LOC100790412 (ABC transporter domain-containing protein) in Glycine max [I1NEA8]

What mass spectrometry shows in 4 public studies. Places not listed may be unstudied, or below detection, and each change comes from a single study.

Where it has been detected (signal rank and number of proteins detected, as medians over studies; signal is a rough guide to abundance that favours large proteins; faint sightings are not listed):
radicle [no. 1400 of 3100 (1 study)]
alternative protein food [no. 2700 of 4300 (1 study)]
root [no. 3100 of 5500 (1 study)]
leaf [no. 5000 of 7200 (1 study)]